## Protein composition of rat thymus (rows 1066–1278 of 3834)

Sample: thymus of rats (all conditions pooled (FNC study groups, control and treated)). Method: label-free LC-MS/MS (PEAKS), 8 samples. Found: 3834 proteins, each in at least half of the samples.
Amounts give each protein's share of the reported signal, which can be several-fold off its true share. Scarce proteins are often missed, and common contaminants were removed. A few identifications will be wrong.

| Rank | Gene | Name | Share (%) |
| --- | --- | --- | --- |
| 1066 | Q5VLR6 | BWK3 | 0.014 |
| 1067 | Stk4 | Non-specific serine/threonine protein kinase | 0.014 |
| 1068 | Lrrc59 | Leucine-rich repeat-containing protein 59 | 0.014 |
| 1069 | Emg1 | EMG1 N1-specific pseudouridine methyltransferase | 0.014 |
| 1070 | Lat | Linker for activation of T-cells family member 1 | 0.014 |
| 1071 | Esyt1 | Extended synaptotagmin-1 | 0.014 |
| 1072 | Wdhd1 | WD repeat and HMG-box DNA binding protein 1 (Predicted) | 0.014 |
| 1073 | Cdc37 | Hsp90 chaperone protein kinase-targeting subunit | 0.013 |
| 1074 | Cpne1 | Copine-1 | 0.013 |
| 1075 | Ncapg | Non-SMC condensin I complex subunit G | 0.013 |
| 1076 | Mad2l1 | MAD2 (Mitotic arrest deficient homolog)-like 1 (Yeast) (Predicted) isoform CRA_a | 0.013 |
| 1077 | Gatad2a | GATA zinc finger domain-containing 2A | 0.013 |
| 1078 | Elp2 | Elongator complex protein 2 | 0.013 |
| 1079 | Hexb | Beta-hexosaminidase subunit beta | 0.013 |
| 1080 | Gapdhl2 | Gp_dh_N domain-containing protein | 0.013 |
| 1081 | Casp2 | Caspase-2 | 0.013 |
| 1082 | Phpt1 | 14 kDa phosphohistidine phosphatase | 0.013 |
| 1083 | Nt5c3b | 7-methylguanosine phosphate-specific 5'-nucleotidase | 0.013 |
| 1084 | Kdm1a | Lysine-specific histone demethylase | 0.013 |
| 1085 | Stk26 | Serine/threonine kinase 26 | 0.013 |
| 1086 | Slc25a12 | Electrogenic aspartate/glutamate antiporter SLC25A12, mitochondrial | 0.013 |
| 1087 | Lsm4 | U6 snRNA-associated Sm-like protein LSm4 | 0.013 |
| 1088 | Cops3 | COP9 signalosome complex subunit 3 | 0.013 |
| 1089 | Celf1 | CUGBP Elav-like family member 1 | 0.013 |
| 1090 | Pc | Pyruvate carboxylase, mitochondrial | 0.013 |
| 1091 | Dpysl3 | Dihydropyrimidinase-related protein 3 | 0.013 |
| 1092 | Cnpy2 | Canopy 2 homolog (Zebrafish) | 0.013 |
| 1093 | Arl8b | ADP-ribosylation factor-like protein 8B | 0.013 |
| 1094 | Acad9 | Complex I assembly factor ACAD9, mitochondrial | 0.013 |
| 1095 | Pld4 | Pld4 protein | 0.013 |
| 1096 | Snw1 | SNW domain-containing protein 1 | 0.013 |
| 1097 | Pold2 | DNA polymerase delta subunit 2 | 0.013 |
| 1098 | Ube2m | Ubiquitin-conjugating enzyme E2M | 0.013 |
| 1099 | Immt | MICOS complex subunit MIC60 | 0.013 |
| 1100 | Srrm1 | Serine and arginine repetitive matrix 1 | 0.013 |
| 1101 | Sugt1 | Protein SGT1 homolog | 0.013 |
| 1102 | Pithd1 | PITH domain-containing 1 | 0.013 |
| 1103 | Acyp1 | Acylphosphatase | 0.013 |
| 1104 | Hmgb3 | Hmgb3 protein | 0.013 |
| 1105 | Dnm1l | Dynamin-1-like protein | 0.013 |
| 1106 | Sin3a | SIN3 transcription regulator family member A | 0.013 |
| 1107 | Sumo2 | Small ubiquitin-related modifier | 0.013 |
| 1108 | Fga | Fibrinogen alpha chain | 0.013 |
| 1109 | BA1 | MHC class II antigen | 0.013 |
| 1110 | Ppil1 | Peptidyl-prolyl cis-trans isomerase | 0.013 |
| 1111 | Cherp | Calcium homeostasis endoplasmic reticulum protein | 0.013 |
| 1112 | Arf1 | ADP-ribosylation factor 1 | 0.013 |
| 1113 | Hk1 | Hexokinase-1 | 0.013 |
| 1114 | Sh3bp1 | SH3 domain-binding protein 1 | 0.013 |
| 1115 | Memo1 | Protein MEMO1 | 0.013 |
| 1116 | Picalm | Clathrin-assembly lymphoid myeloid leukemia protein | 0.013 |
| 1117 | Zc3h11a | Zinc finger CCCH-type-containing 11A | 0.013 |
| 1118 | Eps15l1 | Epidermal growth factor receptor pathway substrate 15-like 1 | 0.013 |
| 1119 | Fkbp2 | Peptidylprolyl isomerase | 0.013 |
| 1120 | Chtop | Chromatin target of PRMT1 protein | 0.013 |
| 1121 | Gss | Glutathione synthetase | 0.013 |
| 1122 | Siae | Sialate O-acetylesterase | 0.012 |
| 1123 | Dera | 2-deoxy-D-ribose 5-phosphate aldolase | 0.012 |
| 1124 | Ctss | Cathepsin S | 0.012 |
| 1125 | Galns | N-acetylgalactosamine-6-sulfatase | 0.012 |
| 1126 | Lsm2 | U6 snRNA-associated Sm-like protein LSm2 | 0.012 |
| 1127 | Q7TP06 | Nucleoporin SEH1 | 0.012 |
| 1128 | Fn1 | Fibronectin | 0.012 |
| 1129 | Rbm12 | Copine-1-like | 0.012 |
| 1130 | Nsf | Vesicle-fusing ATPase | 0.012 |
| 1131 | Cops5 | COP9 signalosome subunit 5 | 0.012 |
| 1132 | Atp2a2 | Sarcoplasmic/endoplasmic reticulum calcium ATPase 2 | 0.012 |
| 1133 | Farsb | Phenylalanyl-tRNA synthetase beta subunit | 0.012 |
| 1134 | Pgm2 | Pgm2 protein | 0.012 |
| 1135 | Glg1 | Golgi apparatus protein 1 | 0.012 |
| 1136 | Atp6v0c | V-type proton ATPase 16 kDa proteolipid subunit c | 0.012 |
| 1137 | Luc7l3 | LUC7-like 3 pre-mRNA-splicing factor | 0.012 |
| 1138 | Bid | BH3-interacting domain death agonist | 0.012 |
| 1139 | Sumo1 | Small ubiquitin-related modifier 1 | 0.012 |
| 1140 | Hnrnpab | Heterogeneous nuclear ribonucleoprotein A/B | 0.012 |
| 1141 | Prxl2b | Prostamide/prostaglandin F synthase | 0.012 |
| 1142 | Eif5 | Eukaryotic translation initiation factor 5 | 0.012 |
| 1143 | Eci1 | Enoyl-CoA delta isomerase 1, mitochondrial | 0.012 |
| 1144 | Atp5po | ATP synthase peripheral stalk subunit OSCP, mitochondrial | 0.012 |
| 1145 | Pgrmc1 | Membrane-associated progesterone receptor component 1 | 0.012 |
| 1146 | Nup214 | Nucleoporin 214 | 0.012 |
| 1147 | Arhgef6 | Rho guanine nucleotide exchange factor 6 | 0.012 |
| 1148 | Ppp6r3 | Protein phosphatase 6 regulatory subunit 3 | 0.012 |
| 1149 | Rcsd1 | RCSD domain containing 1 (Predicted) isoform CRA_a | 0.012 |
| 1150 | Cggbp1 | CGG triplet repeat binding protein 1 (Predicted) | 0.012 |
| 1151 | Fetub | Fetuin-B | 0.012 |
| 1152 | Gla | Alpha-galactosidase | 0.012 |
| 1153 | Pin1 | Peptidyl-prolyl cis-trans isomerase | 0.012 |
| 1154 | Tes | Testin | 0.012 |
| 1155 | Gusb | Beta-glucuronidase | 0.012 |
| 1156 | Brd4 | Bromodomain-containing 4 | 0.012 |
| 1157 | Aip | AH receptor-interacting protein | 0.012 |
| 1158 | Sdhb | Succinate dehydrogenase [ubiquinone] iron-sulfur subunit, mitochondrial | 0.012 |
| 1159 | Pbrm1 | Polybromo 1 | 0.012 |
| 1160 | Gnb2 | Guanine nucleotide-binding protein G(I)/G(S)/G(T) subunit beta-2 | 0.012 |
| 1161 | Eif4g2 | Eukaryotic translation initiation factor 4 gamma 2 | 0.012 |
| 1162 | Prpsap2 | Phosphoribosyl pyrophosphate synthase-associated protein 2 | 0.012 |
| 1163 | Rps6ka3 | Ribosomal protein S6 kinase | 0.012 |
| 1164 | Lrrc47 | Leucine-rich repeat-containing 47 | 0.012 |
| 1165 | Sec24b | SEC24 homolog B COPII coat complex component | 0.012 |
| 1166 | Xpnpep1 | Xaa-Pro aminopeptidase 1 | 0.011 |
| 1167 | Tox4 | TOX high mobility group box family member 4 | 0.011 |
| 1168 | Wdr77 | Methylosome protein WDR77 | 0.011 |
| 1169 | Acy1a | Aminoacylase-1A | 0.011 |
| 1170 | Rdh11 | NADP-retinol dehydrogenase | 0.011 |
| 1171 | Psmd9 | 26S proteasome non-ATPase regulatory subunit 9 | 0.011 |
| 1172 | Thoc5 | THO complex subunit 5 homolog | 0.011 |
| 1173 | Prpf40a | Pre-mRNA processing factor 40 homolog A (Yeast) (Predicted) | 0.011 |
| 1174 | Snrpa | U1 small nuclear ribonucleoprotein A | 0.011 |
| 1175 | Mta3 | Metastasis-associated 1 family member 3 | 0.011 |
| 1176 | Rpia | Ribose-5-phosphate isomerase | 0.011 |
| 1177 | Gls | Glutaminase kidney isoform, mitochondrial | 0.011 |
| 1178 | Adam10 | Disintegrin and metalloproteinase domain-containing protein 10 | 0.011 |
| 1179 | Oga | Protein O-GlcNAcase | 0.011 |
| 1180 | Plcg1 | 1-phosphatidylinositol 4 5-bisphosphate phosphodiesterase gamma | 0.011 |
| 1181 | Eif2s3 | Eukaryotic translation initiation factor 2 subunit 3, X-linked | 0.011 |
| 1182 | Fis1 | Mitochondrial fission 1 protein | 0.011 |
| 1183 | Cnn3 | Calponin-3 | 0.011 |
| 1184 | Pfdn5 | Prefoldin 5 (Predicted) isoform CRA_a | 0.011 |
| 1185 | Atg7 | Ubiquitin-like modifier-activating enzyme ATG7 | 0.011 |
| 1186 | Srsf5 | Serine/arginine-rich splicing factor 5 | 0.011 |
| 1187 | Rpl35a | Large ribosomal subunit protein eL33 | 0.011 |
| 1188 | Rassf2 | Ras association (RalGDS/AF-6) domain family 2 | 0.011 |
| 1189 | Psmd8 | 26S proteasome non-ATPase regulatory subunit 8 | 0.011 |
| 1190 | Acat2 | Acetyl-CoA acetyltransferase, cytosolic | 0.011 |
| 1191 | Ppp1ca | Serine/threonine-protein phosphatase PP1-alpha catalytic subunit | 0.011 |
| 1192 | Supt6h | Transcription elongation factor spt6 | 0.011 |
| 1193 | Adrm1 | Proteasomal ubiquitin receptor ADRM1 | 0.011 |
| 1194 | Tecr | Very-long-chain enoyl-CoA reductase | 0.011 |
| 1195 | Pkn3 | Protein SET | 0.011 |
| 1196 | Srsf10 | FUS interacting protein (Serine-arginine rich) 1 | 0.011 |
| 1197 | Nploc4 | Nuclear protein localization protein 4 homolog | 0.011 |
| 1198 | Tra2a | Tra2a protein | 0.011 |
| 1199 | Ppp6r1 | Protein phosphatase 6 regulatory subunit 1 | 0.011 |
| 1200 | Usp48 | Ubiquitinyl hydrolase 1 | 0.011 |
| 1201 | Ncapd2 | Condensin complex subunit 1 | 0.011 |
| 1202 | Cul3 | Cullin-3 | 0.011 |
| 1203 | pRM10 | Nucleic acid binding factor pRM10 | 0.011 |
| 1204 | Atox1 | Copper transport protein ATOX1 | 0.011 |
| 1205 | Hmox2 | Heme oxygenase 2 | 0.011 |
| 1206 | Maz | MYC-associated zinc finger protein | 0.011 |
| 1207 | Prkar2b | cAMP-dependent protein kinase type II-beta regulatory subunit | 0.011 |
| 1208 | Col14a1 | Collagen type XIV alpha 1 chain | 0.011 |
| 1209 | Aldh16a1 | Aldehyde dehydrogenase family 16 member A1 | 0.011 |
| 1210 | Acsf2 | Medium-chain acyl-CoA ligase ACSF2, mitochondrial | 0.011 |
| 1211 | Adprhl2 | ADP-ribosylhydrolase like 2 | 0.011 |
| 1212 | Ap3b1 | AP-3 complex subunit beta | 0.011 |
| 1213 | Rprd1b | Regulation of nuclear pre-mRNA domain-containing 1B | 0.011 |
| 1214 | Fyb1 | FYN-binding protein 1 | 0.011 |
| 1215 | Arhgap17 | Rho GTPase-activating protein 17 | 0.011 |
| 1216 | Ubap2l | RCG62582 isoform CRA_b | 0.011 |
| 1217 | Sec22b | Vesicle-trafficking protein SEC22b | 0.011 |
| 1218 | Ubqln1 | Ubiquilin 1 isoform CRA_a | 0.011 |
| 1219 | Kat7 | Histone acetyltransferase KAT7 | 0.011 |
| 1220 | Ppp1cb | Serine/threonine-protein phosphatase PP1-beta catalytic subunit | 0.011 |
| 1221 | Add1 | Alpha-adducin | 0.011 |
| 1222 | Snx5 | Sorting nexin-5 | 0.011 |
| 1223 | Adnp | Activity-dependent neuroprotector homeobox protein | 0.011 |
| 1224 | Ppwd1 | Peptidylprolyl isomerase domain and WD repeat containing 1 (Predicted) | 0.011 |
| 1225 | Sucla2 | Succinate--CoA ligase | 0.011 |
| 1226 | Appl1 | Adaptor protein phosphotyrosine-interacting with PH domain and leucine zipper 1 | 0.011 |
| 1227 | Bud31 | Protein BUD31 homolog | 0.011 |
| 1228 | Tomm70 | Mitochondrial import receptor subunit TOM70 | 0.011 |
| 1229 | Rab35 | Ras-related protein Rab-35 | 0.011 |
| 1230 | Ciao1 | Probable cytosolic iron-sulfur protein assembly protein CIAO1 | 0.011 |
| 1231 | Pspc1 | Paraspeckle component 1 | 0.011 |
| 1232 | Nfs1 | Cysteine desulfurase | 0.011 |
| 1233 | Runx1 | Runt-related transcription factor 1 | 0.011 |
| 1234 | Txndc17 | Thioredoxin domain-containing protein 17 | 0.011 |
| 1235 | Fhl1 | Four and a half LIM domains 1 | 0.011 |
| 1236 | Dync1i2 | Cytoplasmic dynein 1 intermediate chain 2 | 0.011 |
| 1237 | Csrp2 | Cysteine and glycine-rich protein 2 | 0.01 |
| 1238 | Decr1 | 2,4-dienoyl-CoA reductase [(3E)-enoyl-CoA-producing], mitochondrial | 0.01 |
| 1239 | Tm9sf3 | Transmembrane 9 superfamily member | 0.01 |
| 1240 | Slc25a3 | Phosphate carrier protein mitochondrial | 0.01 |
| 1241 | Vps26a | Vacuolar protein sorting-associated protein 26A | 0.01 |
| 1242 | Prim2 | DNA primase large subunit | 0.01 |
| 1243 | Aqr | RNA helicase aquarius | 0.01 |
| 1244 | Rnf114 | E3 ubiquitin-protein ligase RNF114 | 0.01 |
| 1245 | Hmga1 | High mobility group protein HMG-I/HMG-Y | 0.01 |
| 1246 | Ppp1r7 | Protein phosphatase 1 regulatory subunit 7 | 0.01 |
| 1247 | Mat2b | Methionine adenosyltransferase 2 subunit beta | 0.01 |
| 1248 | Nxf1 | Nuclear RNA export factor 1 | 0.01 |
| 1249 | Stxbp2 | Syntaxin binding protein 2 isoform CRA_b | 0.01 |
| 1250 | Cd2bp2 | CD2 antigen (Cytoplasmic tail) binding protein 2 (Predicted) isoform CRA_a | 0.01 |
| 1251 | Ptpn11 | Tyrosine-protein phosphatase non-receptor type 11 | 0.01 |
| 1252 | Me1 | Malic enzyme | 0.01 |
| 1253 | Mpo | Myeloperoxidase | 0.01 |
| 1254 | Mfge8 | Lactadherin | 0.01 |
| 1255 | Thoc6 | THO complex subunit 6 homolog | 0.01 |
| 1256 | Osbp | Oxysterol-binding protein | 0.01 |
| 1257 | Cd3e | T-cell surface glycoprotein CD3 epsilon chain | 0.01 |
| 1258 | Ces1c | Carboxylesterase 1C | 0.01 |
| 1259 | Bcat2 | Branched-chain-amino-acid aminotransferase | 0.01 |
| 1260 | Tbl1x | Transducin (Beta)-like 1 X-linked (Predicted) | 0.01 |
| 1261 | Nolc1 | Nucleolar and coiled-body phosphoprotein 1 | 0.01 |
| 1262 | Xdh | Xanthine dehydrogenase | 0.01 |
| 1263 | Gsto1 | Glutathione-dependent dehydroascorbate reductase | 0.01 |
| 1264 | Kyat1 | Cysteine conjugate-beta lyase 1 isoform CRA_a | 0.01 |
| 1265 | Clint1 | Clathrin interactor 1 | 0.01 |
| 1266 | Stom | RCG45489 isoform CRA_a | 0.01 |
| 1267 | Ciapin1 | Anamorsin | 0.01 |
| 1268 | Akap2 | A-kinase anchor protein 2 | 0.0099 |
| 1269 | LOC108348180 | Signal recognition particle subunit SRP72 | 0.0099 |
| 1270 | LOC100912604 | Spermidine synthase | 0.0099 |
| 1271 | Cstf1 | Cleavage stimulation factor subunit 1 | 0.0099 |
| 1272 | Acsl5 | Long-chain-fatty-acid--CoA ligase 5 | 0.0099 |
| 1273 | Rab1A | Ras-related protein Rab-1A | 0.0099 |
| 1274 | Nub1 | Negative regulator of ubiquitin-like proteins 1 | 0.0099 |
| 1275 | Nup43 | LOC683983 protein | 0.0098 |
| 1276 | Hpcal1 | Hippocalcin-like protein 1 | 0.0098 |
| 1277 | Cnp | 2',3'-cyclic-nucleotide 3'-phosphodiesterase | 0.0098 |
| 1278 | Cpsf7 | Cleavage and polyadenylation specificity factor subunit 7 | 0.0098 |